## TG 16:0_18:1_22:1

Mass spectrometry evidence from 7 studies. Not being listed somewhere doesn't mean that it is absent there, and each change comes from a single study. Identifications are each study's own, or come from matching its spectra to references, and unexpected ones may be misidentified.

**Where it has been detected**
* ear skin (Mus musculus); 2 studies
* liver (Mus musculus); 2 studies
* Abram cells (Canis lupus familiaris); 1 study
* Angus cells (Canis lupus familiaris); 1 study
* C2 cells (Canis lupus familiaris); 1 study
* CML10C2 cells (Canis lupus familiaris); 1 study
* CML6M cells (Canis lupus familiaris); 1 study
* CMT12 cells (Canis lupus familiaris); 1 study
* CMT27 cells (Canis lupus familiaris); 1 study
* D17 cells (Canis lupus familiaris); 1 study
* DH82 cells (Canis lupus familiaris); 1 study
* Den-HSA cells (Canis lupus familiaris); 1 study
* Gracie cells (Canis lupus familiaris); 1 study
* HMPOS cells (Canis lupus familiaris); 1 study
* Jones cells (Canis lupus familiaris); 1 study
* Moresco cells (Canis lupus familiaris); 1 study
* OSA8 cells (Canis lupus familiaris); 1 study
* Tyler1 cells (Canis lupus familiaris); 1 study
* Yamane cells (Canis lupus familiaris); 1 study
* skeletal muscle (Danio rerio); 1 study
* HEK293 cells (Homo sapiens); 1 study
* MIA PaCa-2 cells (Homo sapiens); 1 study
* eye (Mus musculus); 1 study
* feces (Mus musculus); 1 study
* white adipose tissue (Mus musculus); 1 study
* blood plasma (Mus musculus); 1 study
* liver tumor (Mus musculus); 1 study

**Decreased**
* Spade vs wild type at 10 weeks — ear skin of mice at 10 weeks of age — 7.7-fold (n=3)
* Fads2 knockout vs wild type — liver of 8-10 week old male C57BL/6J mice — 3.4-fold (n=3)